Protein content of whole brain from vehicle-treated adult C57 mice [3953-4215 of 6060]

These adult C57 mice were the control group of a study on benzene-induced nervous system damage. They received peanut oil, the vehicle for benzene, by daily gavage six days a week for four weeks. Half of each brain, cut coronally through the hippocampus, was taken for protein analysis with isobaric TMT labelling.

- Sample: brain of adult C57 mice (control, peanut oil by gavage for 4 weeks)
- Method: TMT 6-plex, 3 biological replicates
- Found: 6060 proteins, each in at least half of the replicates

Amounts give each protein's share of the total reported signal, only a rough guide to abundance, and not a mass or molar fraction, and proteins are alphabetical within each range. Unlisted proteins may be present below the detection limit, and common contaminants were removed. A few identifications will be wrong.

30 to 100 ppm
Aamdc [Q8R0P4]; Abcc4 [E9Q236]; Abhd3 [Q91ZH7]; Acox3 [Q9EPL9]; Adnp [Q9Z103]; Agt [P11859]; Akap8 [Q9DBR0]; Amigo1 [Q80ZD8]; Ankle2 [Q6P1H6]; Ankrd13d [Q6PD24]; Ano8 [Q6PB70]; Araf [P04627]; Arhgef18 [Q6P9R4]; Aspscr1 [Q8VBT9]; B3gat3 [P58158]; Bcl2l1 [Q64373]; Borcs7 [Q9CRC6]; Brd4 [Q9ESU6]; Capg [P24452]; Carmil1 [Q6EDY6]; Cars2 [Q8BYM8]; Cartpt [P56388]; Ccdc124 [Q9D8X2]; Ccm2 [Q8K2Y9]; Cd151 [O35566]; Cd2bp2 [Q9CWK3]; Cdk18 [Q04899].
Chchd2 [Q9D1L0]; Chrm1 [P12657]; Ciao1 [Q99KN2]; Clcc1 [Q99LI2]; Clcn2 [Q9R0A1]; Clip3 [B9EHT4]; Clvs2 [Q8BG92]; Cmip [Q9D486]; Coa3 [Q9D2R6]; Col12a1 [Q60847]; Cpeb2 [Q812E0]; Cpsf1 [Q9EPU4]; Cpsf2 [O35218]; Crabp1 [P62965]; Creb1/Atf1 [Q01147]; Crppa [Q5RJG7]; Cstf1 [Q99LC2]; Ctbs [Q8R242]; Ctnna3 [Q65CL1]; Cul9 [Q80TT8]; Cyp51a1 [Q8K0C4]; Dars2 [Q8BIP0]; Dcaf11 [Q91VU6]; Dcaf6 [Q9DC22]; Dcc [P70211]; Dcun1d5 [Q9CXV9]; Degs1 [O09005].
Dop1a [Q8BL99]; Dpp9 [Q8BVG4]; Dynll2 [Q9D0M5]; Dzip3 [Q7TPV2]; Eeig2 [Q8BQS4]; Egfr [Q01279]; Elapor2 [Q3UZV7]; Emc4 [Q9CZX9]; Engase [Q8BX80]; Epha6 [Q62413]; Exosc7 [Q9D0M0]; Fam163b [Q8BUM6]; Fam185a [Q7TPD2]; Fam3c [Q91VU0]; Fgd1 [P52734]; Gadd45gip1 [Q9CR59]; Gcat [O88986]; Glmn [Q8BZM1]; Gmppb [Q8BTZ7]; Gnpat [P98192]; Gnpda1 [O88958]; Golga1 [Q9CW79]; Gosr1 [O88630]; Gpr37 [Q9QY42]; Gpr37l1 [Q99JG2]; Gstt1 [Q64471]; Gtf2f1 [Q3THK3].
Gys1 [Q9Z1E4]; Haghl [Q9DB32]; Hmg20a [Q9DC33]; Htra1 [Q9R118]; Ica1l [Q3TY65]; Ighg1 [P01868]; Il1rapl1 [P59823]; Ints3 [Q7TPD0]; Ip6k1 [Q6PD10]; Irs2 [P81122]; Itpk1 [Q8BYN3]; Kcnip3 [Q9QXT8]; Kif13a [Q9EQW7]; Klhl22 [Q99JN2]; Kyat3 [Q71RI9]; Lamtor3 [O88653]; Lamtor5 [Q9D1L9]; Lrrtm1 [Q8K377]; Lsm6 [P62313]; Lss [Q8BLN5]; Lypla1 [P97823]; Lyrm7 [Q9DA03]; Map4k5 [Q8BPM2]; Mars2 [Q499X9]; Megf8 [P60882]; Miga2 [Q8BK03]; Mipep [A6H611].
Mrpl11 [Q9CQF0]; Mrpl27 [Q99N92]; Mrpl44 [Q9CY73]; Mrps25 [Q9D125]; Mrps28 [Q9CY16]; Mrs2 [Q5NCE8]; Msh6 [P54276]; Mturn [Q8CGA4]; Myadm [O35682]; Myl6b [Q8CI43]; Myl9 [Q9CQ19]; Nars2 [Q8BGV0]; Nck1 [Q99M51]; Ndufb1 [P0DN34]; Nelfb [Q8C4Y3]; Neto2 [Q8BNJ6]; Nhlrc2 [Q8BZW8]; Nipsnap3b [Q9CQE1]; Nkrf [Q8BY02]; Npc2 [Q9Z0J0]; Npdc1 [Q64322]; Npl [Q9DCJ9]; Nr3c1 [P06537]; Nt5c1a [A3KFX0]; Nt5e [Q61503]; Ntrk3 [Q6VNS1]; Nudt5 [Q9JKX6].
Nup85 [Q8R480]; Osgep [Q8BWU5]; Otud7b [B2RUR8]; Ig kappa chain V-II region 26-10 (P01631); Ig kappa chain V-V region HP 124E1 (P01647); Pank2 [Q7M753]; Pars2 [Q8CFI5]; Pcdh19 [Q80TF3]; Pcdh8 [Q7TSK3]; Pcm1 [Q9R0L6]; Pcsk1 [P63239]; Pcyt1b [Q811Q9]; Pelo [Q80X73]; Pgap1 [Q3UUQ7]; Phax [Q9JJT9]; Pik3ca [P42337]; Pla2g15 [Q8VEB4]; Plekha7 [Q3UIL6]; Plekhg5 [Q66T02]; Plxdc2 [Q9DC11]; Pml [Q60953]; Pnkd [Q69ZP3]; Pogz [Q8BZH4]; Ppat [Q8CIH9]; Ppil4 [Q9CXG3]; Ppp1r2 [Q9DCL8]; Ppp4r2 [Q0VGB7].
Prkcz [Q02956]; Prpf38b [Q80SY5]; Prrc1 [Q3UPH1]; Psmb8 [P28063]; Psmg2 [Q9EST4]; Ptcd2 [Q8R3K3]; Pten [O08586]; Ptpn2 [Q06180]; Ptprf [A2A8L5]; Uncharacterized protein FLJ45252 homolog (Q6PIU9); R3hdm2 [Q80TM6]; Rabac1 [Q9Z0S9]; Rad50 [P70388]; Ralgps1 [A2AR50]; Rap1b [Q99JI6]; Rasgrp1 [Q9Z1S3]; Raver1 [Q9CW46]; Rbmx [Q9WV02]; Rer1 [Q9CQU3]; Retreg2 [Q6NS82]; Rftn1 [Q6A0D4]; Rplp1 [P47955]; Rps23 [P62267]; Rps26 [P62855]; Rps29 [P62274]; Rrp12 [Q6P5B0]; Saraf [Q8R3Q0].
Sbno1 [Q689Z5]; Scly [Q9JLI6]; Scn3b [Q8BHK2]; Sdsl [Q8R238]; Serinc1 [Q9QZI8]; Serpina1c [Q00896]; Serpini1 [O35684]; Sf3b4 [Q8QZY9]; Sh3bp5l [Q99LH9]; Shfl [Q8CAK3]; Sirt3 [Q8R104]; Slc25a24 [Q8BMD8]; Slc25a42 [Q8R0Y8]; Slc39a12 [Q5FWH7]; Slc43a2 [Q8CGA3]; Slc6a4 [Q60857]; Slit1 [Q80TR4]; Smarcb1 [Q9Z0H3]; Smndc1 [Q8BGT7]; Snf8 [Q9CZ28]; Snrnp40 [Q6PE01]; Snu13 [Q9D0T1]; Snx7 [Q9CY18]; Sorcs1 [Q9JLC4]; Spata2 [Q8K004]; Sphk2 [Q9JIA7]; Spock1 [Q62288].
Srek1 [Q8BZX4]; Srp9 [P49962]; Srrm1 [Q52KI8]; Ssr1 [Q9CY50]; Stag2 [O35638]; Stam2 [O88811]; Stau1 [Q9Z108]; Sugp1 [Q8CH02]; Suox [Q8R086]; Svip [Q3UZP4]; Sybu [Q8BHS8]; Syt5 [Q9R0N5]; Taf6 [Q62311]; Tars2 [Q3UQ84]; Tbl1x [Q9QXE7]; Tex264 [E9Q137]; Them6 [Q80ZW2]; Tma7/Mrtfb [Q8K003]; Tmcc1 [Q69ZZ6]; Tmem109 [Q3UBX0]; Tmem132a [Q922P8]; Tmem163 [Q8C996]; Tmem201 [A2A8U2]; Tmem41a [Q9D8U2]; Tmem63b [Q3TWI9]; Tmf1 [B9EKI3]; Tpbg [Q9Z0L0].
Trp53i11 [Q4QQM4]; Tsc22d4 [Q9EQN3]; Ttc27 [Q8CD92]; Ttc39b [Q8BYY4]; Ubac1 [Q8VDI7]; Ube2v1 [Q9CZY3]; Ubl5 [Q9EPV8]; Ubqln1 [Q8R317]; Unc13c [Q8K0T7]; Utp20 [Q5XG71]; Vwa1 [Q8R2Z5]; Wdr33 [Q8K4P0]; Wdr6 [Q99ME2]; Wwc1 [Q5SXA9]; Wwc2 [Q6NXJ0]; Xpot [Q9CRT8]; Xrn1 [P97789]; Ythdc1 [E9Q5K9]; Zc3h11a [Q6NZF1]; Zer1 [Q80ZJ6].